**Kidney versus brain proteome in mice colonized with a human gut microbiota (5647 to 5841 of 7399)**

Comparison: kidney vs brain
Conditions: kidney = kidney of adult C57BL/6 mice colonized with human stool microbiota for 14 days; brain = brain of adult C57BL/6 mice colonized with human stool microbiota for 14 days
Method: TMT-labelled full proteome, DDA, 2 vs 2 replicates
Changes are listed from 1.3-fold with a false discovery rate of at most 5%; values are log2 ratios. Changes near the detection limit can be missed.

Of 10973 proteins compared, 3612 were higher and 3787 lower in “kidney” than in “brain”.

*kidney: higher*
Clpb: +0.6, q=0.0006
Bach2: +0.6, q=0.0008
Pstk: +0.6, q=0.0006
Exosc7: +0.6, q=0.0006
Gfus: +0.6, q=0.0006
Prkd3: +0.6, q=0.0006
Ndufaf4: +0.6, q=0.0006
Tor1aip2: +0.6, q=0.0006
Uqcrfs1: +0.6, q=0.0006
Zcchc7: +0.6, q=0.0007
Wdr89: +0.6, q=0.002
Snx2: +0.6, q=0.0006
Hebp1: +0.6, q=0.001
Slc15a2: +0.6, q=0.0006
Ajuba: +0.6, q=0.0007
Rab11fip1: +0.6, q=0.0006
Rpl26: +0.6, q=0.0006
Gabpa: +0.6, q=0.001
Tmem161b: +0.6, q=0.0006
Utp15: +0.6, q=0.0006
Nme3: +0.6, q=0.0006
Akr1b10: +0.6, q=0.0006
Parvb: +0.6, q=0.0006
Iba57: +0.6, q=0.0006
Pdf: +0.6, q=0.0006
Frem1: +0.6, q=0.0006
Hsd11b1: +0.6, q=0.008
Eif5a: +0.6, q=0.0006
Alox5ap: +0.6, q=0.0006
Eif3d: +0.6, q=0.0006
Ssr2: +0.6, q=0.003
Ndufb8: +0.6, q=0.0006
Asf1a: +0.6, q=0.0006
Phb2: +0.6, q=0.0006
Ndufc2: +0.6, q=0.0006
Hsp90b1: +0.6, q=0.0008
Abhd3: +0.6, q=0.0006
Arsk: +0.6, q=0.001
Erbin: +0.6, q=0.0008
Hp: +0.6, q=0.002
Pde3a: +0.6, q=0.0006
F2: +0.6, q=0.0006
Cyc1: +0.6, q=0.0006
Trmt2a: +0.6, q=0.0006
Wdr46: +0.6, q=0.0007
Ndufb9: +0.6, q=0.0007
Ndufaf7: +0.6, q=0.0007
Atp6v0a2: +0.6, q=0.0007
Dusp26: +0.6, q=0.0007
Ddrgk1: +0.6, q=0.0007
Srp19: +0.6, q=0.0007
Itih5: +0.6, q=0.0007
Mia3: +0.6, q=0.0007
Caprin1: +0.6, q=0.0007
Sf3b5: +0.6, q=0.0007
Bsg: +0.6, q=0.0007
Cox5b: +0.6, q=0.0007
Fam50a: +0.6, q=0.0007
Taf5: +0.6, q=0.0007
Srpra: +0.6, q=0.0007
Cwf19l2: +0.6, q=0.0007
Srxn1: +0.6, q=0.0007
Eri1: +0.6, q=0.0007
Ccnd3: +0.6, q=0.04
Rpl10: +0.6, q=0.0007
Srp68: +0.6, q=0.0007
Ndufb7: +0.6, q=0.0007
Mindy1: +0.6, q=0.0007
Rpl11: +0.6, q=0.0007
Ap5s1: +0.6, q=0.0009
Fam13a: +0.6, q=0.0007
Pklr: +0.6, q=0.03
Ndufb6: +0.6, q=0.0007
Ssr4: +0.6, q=0.0007
Crocc2: +0.6, q=0.001
Clec1b: +0.6, q=0.002
Lmbrd1: +0.6, q=0.0007
Gpr180: +0.6, q=0.0007
Wdr53: +0.6, q=0.0009
Atp5mj: +0.6, q=0.001
Shroom3: +0.6, q=0.0007
Mrpl44: +0.6, q=0.0009
Mideas: +0.6, q=0.001
Mybbp1a: +0.6, q=0.0007
Slc25a3: +0.6, q=0.0007
Svep1: +0.6, q=0.0008
Golph3l: +0.6, q=0.0008
Ndufs4: +0.6, q=0.0007
Agrn: +0.6, q=0.001
Cd14: +0.6, q=0.0009
Mrps26: +0.6, q=0.0007
Ndufs1: +0.6, q=0.0007
Cep126: +0.6, q=0.003
Akap8: +0.6, q=0.0007
Mfn1: +0.6, q=0.0007
Pigb: +0.6, q=0.0007
Polr3gl: +0.5, q=0.0007

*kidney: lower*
Thsd7a: -0.7, q=0.002
Dtx3: -0.7, q=0.0005
Epg5: -0.7, q=0.0003
Sh2b1: -0.7, q=0.0003
Hip1r: -0.7, q=0.0003
Smap: -0.7, q=0.001
Wdr82: -0.7, q=0.0003
Zmat2: -0.7, q=0.0004
Smg9: -0.7, q=0.0004
Gid8: -0.7, q=0.0004
Kcnk12: -0.7, q=0.0005
Znf746: -0.7, q=0.0004
Snx32: -0.7, q=0.0004
Hbegf: -0.7, q=0.0005
Trim32: -0.7, q=0.0004
Pgam5: -0.7, q=0.0004
Brpf3: -0.7, q=0.008
Hsph1: -0.7, q=0.0004
Elp1: -0.7, q=0.0004
Trim35: -0.7, q=0.0004
Tmed8: -0.7, q=0.0004
Amy2a5: -0.7, q=0.001
Foxj3: -0.7, q=0.0004
Amot: -0.7, q=0.0004
Garem1: -0.7, q=0.0004
Zdhhc9: -0.7, q=0.001
St3gal4: -0.7, q=0.0004
Tle4: -0.7, q=0.0004
Ip6k1: -0.7, q=0.0004
Smyd2: -0.7, q=0.0004
Gmps: -0.7, q=0.0004
Pip5k1a: -0.7, q=0.0004
Islr: -0.7, q=0.0004
Farp1: -0.7, q=0.0004
Aars1: -0.7, q=0.0004
Ephb1: -0.7, q=0.0007
Arl5a: -0.7, q=0.0004
Vps26b: -0.7, q=0.0004
Vapa: -0.7, q=0.0004
GOLGA7B: -0.7, q=0.0004
Zdhhc17: -0.7, q=0.0004
Gdpgp1: -0.7, q=0.0004
Rsph9: -0.7, q=0.0004
Hdac9: -0.7, q=0.0005
Unk: -0.7, q=0.0004
Gab2: -0.7, q=0.0004
Vti1a: -0.7, q=0.0004
Cep152: -0.7, q=0.0007
Sfr1: -0.7, q=0.0004
Itih3: -0.7, q=0.0005
Ppp1cb: -0.7, q=0.0004
Trmt1l: -0.7, q=0.0007
Mpo: -0.7, q=0.0004
Vps13a: -0.7, q=0.0004
Map2k6: -0.7, q=0.0004
Emd: -0.7, q=0.0004
Tfe3: -0.7, q=0.0005
Pid1: -0.7, q=0.0005
Tom1: -0.7, q=0.0004
Fbxo27: -0.7, q=0.0004
Pcnx3: -0.7, q=0.0004
Otub2: -0.7, q=0.0007
Wasl: -0.7, q=0.0004
Rps6kc1: -0.7, q=0.0004
Lrrc20: -0.7, q=0.0007
Ift81: -0.7, q=0.0004
Fchsd2: -0.7, q=0.0004
Adcy4: -0.7, q=0.002
Gng5: -0.7, q=0.0004
Znf532: -0.7, q=0.0004
Agfg1: -0.7, q=0.0004
Mrtfa: -0.7, q=0.0004
Dtx4: -0.7, q=0.0005
Plcd1: -0.7, q=0.0004
Becn1: -0.7, q=0.0004
Eml6: -0.7, q=0.0004
Rnf25: -0.7, q=0.0004
Npc1: -0.7, q=0.0006
Pik3r4: -0.7, q=0.0004
Fgfr1op2: -0.7, q=0.0004
Usp22: -0.7, q=0.0004
Dnajc16: -0.7, q=0.0004
Fbxo10: -0.7, q=0.0004
Nkd1: -0.7, q=0.03
Rabl3: -0.7, q=0.0004
Mbtps1: -0.7, q=0.0004
Tmed11: -0.7, q=0.003
Pik3r2: -0.7, q=0.0004
Hdac2: -0.7, q=0.0004
Snx15: -0.7, q=0.0004
Klhl22: -0.7, q=0.0004
Agr2: -0.7, q=0.0006
Ctnnbip1: -0.7, q=0.006
Cul3: -0.7, q=0.0004
Ncapg2: -0.7, q=0.0004
Rnf146: -0.7, q=0.0004
Sh3rf1: -0.7, q=0.0004
Fbxo42: -0.7, q=0.0004